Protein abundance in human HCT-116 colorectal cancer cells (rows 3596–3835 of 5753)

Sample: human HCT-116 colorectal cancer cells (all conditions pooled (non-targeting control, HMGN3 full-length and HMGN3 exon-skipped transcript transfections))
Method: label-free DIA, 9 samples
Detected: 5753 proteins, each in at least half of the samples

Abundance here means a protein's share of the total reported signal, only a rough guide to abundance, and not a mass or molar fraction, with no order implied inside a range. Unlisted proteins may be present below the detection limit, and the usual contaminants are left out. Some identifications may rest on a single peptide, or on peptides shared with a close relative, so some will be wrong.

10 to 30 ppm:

| Gene name | Protein |
| --- | --- |
| AAGAB | Alpha- and gamma-adaptin-binding protein p34 |
| ABCB7 | Iron-sulfur clusters transporter ABCB7, mitochondrial |
| ABCB8 | Mitochondrial potassium channel ATP-binding subunit |
| ABCC2 | ATP-binding cassette sub-family C member 2 |
| ABHD12 | Lysophosphatidylserine lipase ABHD12 |
| ABI2 | Abl interactor 2 |
| ADAM15 | Disintegrin and metalloproteinase domain-containing protein 15 |
| ANKRD17 | Ankyrin repeat domain-containing protein 17 |
| AP1S1 | AP-1 complex subunit sigma-1A |
| ARMCX3 | Armadillo repeat-containing X-linked protein 3 |
| ARPIN | Arpin |
| ARRB2 | Beta-arrestin-2 |
| ATAD2 | ATPase family AAA domain-containing protein 2 |
| ATE1 | Arginyl-tRNA--protein transferase 1 |
| ATG3 | Ubiquitin-like-conjugating enzyme ATG3 |
| ATOX1 | Copper transport protein ATOX1 |
| ATP2B4 | Plasma membrane calcium-transporting ATPase 4 |
| AUP1 | Lipid droplet-regulating VLDL assembly factor AUP1 |
| AURKB | Aurora kinase B |
| B2M | Beta-2-microglobulin |
| B3GAT3 | Galactosylgalactosylxylosylprotein 3-beta-glucuronosyltransferase 3 |
| BANP | Protein BANP |
| BCAR1 | Breast cancer anti-estrogen resistance protein 1 |
| BLOC1S3 | Biogenesis of lysosome-related organelles complex 1 subunit 3 |
| BORCS6 | BLOC-1-related complex subunit 6 |
| CAB39 | Calcium-binding protein 39 |
| CANT1 | Soluble calcium-activated nucleotidase 1 |
| CCDC117 | Coiled-coil domain-containing protein 117 |
| CCDC93 | Coiled-coil domain-containing protein 93 |
| CD81 | CD81 antigen |
| CDC42BPB | Serine/threonine-protein kinase MRCK beta |
| CDC42EP4 | Cdc42 effector protein 4 |
| CDK5RAP1 | Mitochondrial tRNA methylthiotransferase CDK5RAP1 |
| CDYL | Chromodomain Y-like protein |
| CENPF | Centromere protein F |
| CHD1L | Chromodomain-helicase-DNA-binding protein 1-like |
| CHID1 | Chitinase domain-containing protein 1 |
| CHKA | Choline kinase alpha |
| CKAP2 | Cytoskeleton-associated protein 2 |
| CLCN7 | H(+)/Cl(-) exchange transporter 7 |
| CLDND1 | Claudin domain-containing protein 1 |
| CLU | Clusterin |
| CNNM2 | Metal transporter CNNM2 |
| CNNM3 | Metal transporter CNNM3 |
| COA6 | Cytochrome c oxidase assembly factor 6 homolog |
| COG3 | Conserved oligomeric Golgi complex subunit 3 |
| COG8 | Conserved oligomeric Golgi complex subunit 8 |
| COMMD3 | COMM domain-containing protein 3 |
| COQ3 | Ubiquinone biosynthesis O-methyltransferase, mitochondrial |
| COX19 | Cytochrome c oxidase assembly protein COX19 |
| CRAT | Carnitine O-acetyltransferase |
| CSNK1E | Casein kinase I isoform epsilon |
| DAPK1 | Death-associated protein kinase 1 |
| DCTN6 | Dynactin subunit 6 |
| DDAH1 | N(G),N(G)-dimethylarginine dimethylaminohydrolase 1 |
| DEF6 | Differentially expressed in FDCP 6 homolog |
| DHX40 | Probable ATP-dependent RNA helicase DHX40 |
| DLGAP5 | Disks large-associated protein 5 |
| DNAJC10 | DnaJ homolog subfamily C member 10 |
| DNAJC16 | DnaJ homolog subfamily C member 16 |
| DNTTIP1 | Deoxynucleotidyltransferase terminal-interacting protein 1 |
| DOCK6 | Dedicator of cytokinesis protein 6 |
| DUS2 | tRNA-dihydrouridine(20) synthase [NAD(P)+]-like |
| ECSIT | Evolutionarily conserved signaling intermediate in Toll pathway, mitochondrial |
| EEFSEC | Selenocysteine-specific elongation factor |
| EIF2B3 | Translation initiation factor eIF2B subunit gamma |
| EIF2D | Eukaryotic translation initiation factor 2D |
| ELP2 | Elongator complex protein 2 |
| EMC7 | Endoplasmic reticulum membrane protein complex subunit 7 |
| EPN1 | Epsin-1 |
| EPN2 | Epsin-2 |
| ERC1 | ELKS/Rab6-interacting/CAST family member 1 |
| EXOC3 | Exocyst complex component 3 |
| EXOC4 | Exocyst complex component 4 |
| FANCD2 | Fanconi anemia group D2 protein |
| FBXL18 | F-box/LRR-repeat protein 18 |
| FHL3 | Four and a half LIM domains protein 3 |
| FNTA | Protein farnesyltransferase/geranylgeranyltransferase type-1 subunit alpha |
| GALNT1 | Polypeptide N-acetylgalactosaminyltransferase 1 |
| GCAT | 2-amino-3-ketobutyrate coenzyme A ligase, mitochondrial |
| GCC1 | GRIP and coiled-coil domain-containing protein 1 |
| GDPD1 | Lysophospholipase D GDPD1 |
| GINS3 | DNA replication complex GINS protein PSF3 |
| GMPR | GMP reductase 1 |
| GOLPH3 | Golgi phosphoprotein 3 |
| GOPC | Golgi-associated PDZ and coiled-coil motif-containing protein |
| GOSR1 | Golgi SNAP receptor complex member 1 |
| GPN1 | GPN-loop GTPase 1 |
| GPR107 | Protein GPR107 |
| HAUS6 | HAUS augmin-like complex subunit 6 |
| HEATR6 | HEAT repeat-containing protein 6 |
| HEBP2 | Heme-binding protein 2 |
| HERC4 | Probable E3 ubiquitin-protein ligase HERC4 |
| HERC5 | E3 ISG15--protein ligase HERC5 |
| HIF1AN | Hypoxia-inducible factor 1-alpha inhibitor |
| HPSE | Heparanase |
| HS1BP3 | HCLS1-binding protein 3 |
| HSPA12A | Heat shock 70 kDa protein 12A |
| HSPA13 | Heat shock 70 kDa protein 13 |
| INTS14 | Integrator complex subunit 14 |
| INTS6 | Integrator complex subunit 6 |
| IRF3 | Interferon regulatory factor 3 |
| ITGAV | Integrin alpha-V |
| ITPR1 | Inositol 1,4,5-trisphosphate-gated calcium channel ITPR1 |
| KCT2 | Keratinocyte-associated transmembrane protein 2 |
| KIAA1143 | Uncharacterized protein KIAA1143 |
| LDAH | Lipid droplet-associated hydrolase |
| LMAN2L | VIP36-like protein |
| LMO7 | LIM domain only protein 7 |
| LPCAT4 | Lysophospholipid acyltransferase LPCAT4 |
| LRRC40 | Leucine-rich repeat-containing protein 40 |
| LRSAM1 | E3 ubiquitin-protein ligase LRSAM1 |
| LSM14B | Protein LSM14 homolog B |
| LZTFL1 | Leucine zipper transcription factor-like protein 1 |
| MAK16 | Protein MAK16 homolog |
| MAP4K4 | Mitogen-activated protein kinase kinase kinase kinase 4 |
| MAPK8 | Mitogen-activated protein kinase 8 |
| MBP | Myelin basic protein |
| MCCC1 | Methylcrotonoyl-CoA carboxylase subunit alpha, mitochondrial |
| MCRIP2 | MAPK regulated corepressor interacting protein 2 |
| MED23 | Mediator of RNA polymerase II transcription subunit 23 |
| MED24 | Mediator of RNA polymerase II transcription subunit 24 |
| METTL14 | N(6)-adenosine-methyltransferase non-catalytic subunit METTL14 |
| METTL15 | 12S rRNA N(4)-cytidine methyltransferase METTL15 |
| METTL2B | tRNA N(3)-cytidine methyltransferase METTL2B |
| MIIP | Migration and invasion-inhibitory protein |
| MMP14 | Matrix metalloproteinase-14 |
| MMTAG2 | Multiple myeloma tumor-associated protein 2 |
| MORC3 | MORC family CW-type zinc finger protein 3 |
| MRPL57 | Large ribosomal subunit protein mL63 |
| MYO18A |  |
| NDC80 | Kinetochore protein NDC80 homolog |
| NDE1 | Nuclear distribution protein nudE homolog 1 |
| NDUFA11 | NADH dehydrogenase [ubiquinone] 1 alpha subcomplex subunit 11 |
| NDUFB7 | NADH dehydrogenase [ubiquinone] 1 beta subcomplex subunit 7 |
| NECAP2 | Adaptin ear-binding coat-associated protein 2 |
| NEDD1 | Protein NEDD1 |
| NEPRO | Nucleolus and neural progenitor protein |
| NFATC2IP | NFATC2-interacting protein |
| NFYA | Nuclear transcription factor Y subunit alpha |
| NIT1 | Deaminated glutathione amidase |
| NIT2 | Omega-amidase NIT2 |
| NOTCH1 | Neurogenic locus notch homolog protein 1 |
| NT5C2 | Cytosolic purine 5'-nucleotidase |
| NTHL1 | Endonuclease III-like protein 1 |
| NUDT9 | ADP-ribose pyrophosphatase, mitochondrial |
| NUMBL | Numb-like protein |
| OGFOD1 | Prolyl 3-hydroxylase OGFOD1 |
| OGFOD3 | 2-oxoglutarate and iron-dependent oxygenase domain-containing protein 3 |
| OSTF1 | Osteoclast-stimulating factor 1 |
| OTUD4 | OTU domain-containing protein 4 |
| P4HTM | Transmembrane prolyl 4-hydroxylase |
| PACC1 | Proton-activated chloride channel |
| PARVA | Alpha-parvin |
| PBXIP1 | Pre-B-cell leukemia transcription factor-interacting protein 1 |
| PCBD1 | Pterin-4-alpha-carbinolamine dehydratase |
| PCID2 | PCI domain-containing protein 2 |
| PDCL3 | Phosducin-like protein 3 |
| PELO | Protein pelota homolog |
| PEX11B | Peroxisomal membrane protein 11B |
| PHACTR4 | Phosphatase and actin regulator 4 |
| PHIP | PH-interacting protein |
| PIGT | GPI-anchor transamidase component PIGT |
| PIK3C2A | Phosphatidylinositol 4-phosphate 3-kinase C2 domain-containing subunit alpha |
| PIP4P1 | Type 1 phosphatidylinositol 4,5-bisphosphate 4-phosphatase |
| PKP2 | Plakophilin-2 |
| PMVK | Phosphomevalonate kinase |
| PNISR | Arginine/serine-rich protein PNISR |
| PNKD | Probable thioesterase PNKD |
| POFUT1 | GDP-fucose protein O-fucosyltransferase 1 |
| POLG | DNA polymerase subunit gamma-1 |
| POU2F1 | POU domain, class 2, transcription factor 1 |
| PPM1A | Protein phosphatase 1A |
| PPP1R35 | Protein phosphatase 1 regulatory subunit 35 |
| PPP2R5C | Serine/threonine-protein phosphatase 2A 56 kDa regulatory subunit gamma isoform |
| PRKACA | cAMP-dependent protein kinase catalytic subunit alpha |
| PRORP | Mitochondrial ribonuclease P catalytic subunit |
| PROSER2 | Proline and serine-rich protein 2 |
| PTCD1 | Pentatricopeptide repeat-containing protein 1, mitochondrial |
| PTP4A1 | Protein tyrosine phosphatase type IVA 1 |
| PTRHD1 | Putative peptidyl-tRNA hydrolase PTRHD1 |
| RAB12 | Ras-related protein Rab-12 |
| RAB3A | Ras-related protein Rab-3A |
| RAB3B | Ras-related protein Rab-3B |
| RAB9A | Ras-related protein Rab-9A |
| RAMAC | RNA guanine-N7 methyltransferase activating subunit |
| RETSAT | All-trans-retinol 13,14-reductase |
| RFX1 | MHC class II regulatory factor RFX1 |
| RHBDF2 | Inactive rhomboid protein 2 |
| RHOF | Rho-related GTP-binding protein RhoF |
| RPUSD4 | Pseudouridylate synthase RPUSD4, mitochondrial |
| RRP7A | Ribosomal RNA-processing protein 7 homolog A |
| RTKN | Rhotekin |
| SCAF11 | Protein SCAF11 |
| SELENOS | Selenoprotein S |
| SEZ6L2 | Seizure 6-like protein 2 |
| SLC37A4 | Glucose-6-phosphate exchanger SLC37A4 |
| SLC7A1 | High affinity cationic amino acid transporter 1 |
| SLC7A6OS | Probable RNA polymerase II nuclear localization protein SLC7A6OS |
| SLMAP | Sarcolemmal membrane-associated protein |
| SMC5 | Structural maintenance of chromosomes protein 5 |
| SNAP23 | Synaptosomal-associated protein 23 |
| SNCG | Gamma-synuclein |
| SNX17 | Sorting nexin-17 |
| SNX18 | Sorting nexin-18 |
| SS18 | Protein SSXT |
| SSH3 | Protein phosphatase Slingshot homolog 3 |
| STAM2 | Signal transducing adapter molecule 2 |
| STARD7 | StAR-related lipid transfer protein 7, mitochondrial |
| STIM2 | Stromal interaction molecule 2 |
| SUPT7L | STAGA complex 65 subunit gamma |
| TBC1D10B | TBC1 domain family member 10B |
| THNSL1 | Threonine synthase-like 1 |
| TIPIN | TIMELESS-interacting protein |
| TMEM223 | Transmembrane protein 223 |
| TMEM35B | Transmembrane protein 35B |
| TMEM9 | Proton-transporting V-type ATPase complex assembly regulator TMEM9 |
| TNFRSF18 | Tumor necrosis factor receptor superfamily member 18 |
| TRIP4 | Activating signal cointegrator 1 |
| TSEN54 | tRNA-splicing endonuclease subunit Sen54 |
| TTC19 | Tetratricopeptide repeat protein 19, mitochondrial |
| TUBA8 | Tubulin alpha-8 chain |
| TUBGCP3 | Gamma-tubulin complex component 3 |
| TXLNG | Gamma-taxilin |
| UAP1 | UDP-N-acetylhexosamine pyrophosphorylase |
| UHRF2 | E3 ubiquitin-protein ligase UHRF2 |
| UNC119B | Protein unc-119 homolog B |
| VPS11 | Vacuolar protein sorting-associated protein 11 homolog |
| VPS13C | Intermembrane lipid transfer protein VPS13C |
| VPS36 | Vacuolar protein-sorting-associated protein 36 |
| YBEY | Endoribonuclease YbeY |
| ZBTB7A | Zinc finger and BTB domain-containing protein 7A |
| ZCRB1 | Zinc finger CCHC-type and RNA-binding motif-containing protein 1 |
| ZDHHC5 | Palmitoyltransferase ZDHHC5 |
| ZGPAT | Zinc finger CCCH-type with G patch domain-containing protein |
| ZMYM4 | Zinc finger MYM-type protein 4 |
| ZMYND8 | MYND-type zinc finger-containing chromatin reader ZMYND8 |
| ZNF512 | Zinc finger protein 512 |
| ZNF598 | E3 ubiquitin-protein ligase ZNF598 |
| ZNF687 | Zinc finger protein 687 |